**Maleamic acid**

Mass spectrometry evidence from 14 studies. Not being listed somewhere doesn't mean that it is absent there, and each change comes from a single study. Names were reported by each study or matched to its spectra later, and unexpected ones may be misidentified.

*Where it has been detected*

  feces (Homo sapiens): 2 studies
  pancreas (Homo sapiens): 1 study
  urine (Homo sapiens): 1 study
  blood serum (Homo sapiens): 1 study
  bone marrow (Mus musculus): 1 study
  kidney cortex (Mus musculus): 1 study
  cecal contents (Mus musculus with Bacteroides thetaiotaomicron): 1 study
  cecal contents (Mus musculus with Clostridium sporogenes): 1 study
  cecal contents (Mus musculus with Anaerostipes sp.): 1 study
  cecal contents (Mus musculus with Citrobacter portucalensis): 1 study
  feces (Mus musculus with Bacteroides thetaiotaomicron): 1 study
  feces (Mus musculus with Clostridium sporogenes): 1 study
  feces (Mus musculus with Anaerostipes sp.): 1 study
  feces (Mus musculus with Citrobacter portucalensis): 1 study
  lung (Mus musculus): 1 study
  cerebrospinal fluid (Mus musculus): 1 study
  blood plasma (Mus musculus): 1 study
  liver (Rattus norvegicus): 1 study
  cultured cells (Trypanosoma brucei brucei): 1 study

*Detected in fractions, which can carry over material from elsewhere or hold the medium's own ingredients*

  cultured cells, culture medium (Acutalibacter muris): 1 study
  cultured cells, culture medium (Akkermansia muciniphila): 1 study
  cultured cells, culture medium (Bacteroides caecimuris): 1 study
  cultured cells, culture medium (Bifidobacterium animalis): 1 study
  cultured cells, culture medium (Blautia coccoides): 1 study
  cultured cells, culture medium (Clostridium innocuum): 1 study
  cultured cells, culture medium (Enterocloster clostridioformis): 1 study
  cultured cells, culture medium (Enterococcus faecalis): 1 study
  cultured cells, culture medium (Flavonifractor plautii): 1 study
  cultured cells, culture medium (Limosilactobacillus reuteri): 1 study
  cultured cells, culture medium (Muribaculum intestinale): 1 study
  cultured cells, culture medium (Turicimonas muris): 1 study

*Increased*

  dimethyl fumarate vs vehicle, both on normal chow [blood plasma of female C57BL/6 mice with experimental autoimmune encephalomyelitis fed normal chow]: 12× (n=10)
  dimethyl fumarate vs vehicle, both on high-fiber diet [blood plasma of female mice with experimental autoimmune encephalomyelitis fed a high-fiber diet]: 34× (n=10)
  dimethyl fumarate vs vehicle, both on lauric acid-rich diet [blood plasma of female mice with experimental autoimmune encephalomyelitis fed a lauric acid-rich diet]: 21× (n=8)
  MIPS15 (1 µM, 5 h) vs DMSO [cultured bloodstream-form Trypanosoma brucei brucei strain 427 cells]: 1.6× (n=4)

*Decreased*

  Citrobacter portucalensis mono-colonization vs germ-free [cecal contents of adult male Swiss Webster mice]: 3.1× (n=8)
  Clostridium innocuum culture vs uninoculated medium [culture supernatant of Clostridium innocuum grown anaerobically in modified BHI broth vs uninoculated modified BHI broth processed like culture supernatants]: 2.4× (n=4)
  Bacteroides caecimuris culture vs uninoculated medium [culture supernatant of Bacteroides caecimuris grown anaerobically in modified BHI broth vs uninoculated modified BHI broth processed like culture supernatants]: 2.3× (n=4)
  Enterococcus faecalis culture vs uninoculated medium [culture supernatant of Enterococcus faecalis grown anaerobically in modified BHI broth vs uninoculated modified BHI broth processed like culture supernatants]: 2.7× (n=4)
  Bifidobacterium animalis culture vs uninoculated medium [culture supernatant of Bifidobacterium animalis grown anaerobically in modified BHI broth vs uninoculated modified BHI broth processed like culture supernatants]: 3.2× (n=4); this study has 3 more such comparisons
  Bacteroides thetaiotaomicron mono-colonization vs germ-free [feces of adult male Swiss Webster mice]: 2.3× (n=4)
  Citrobacter portucalensis mono-colonization vs germ-free [feces of adult male Swiss Webster mice]: 3.6× (n=8)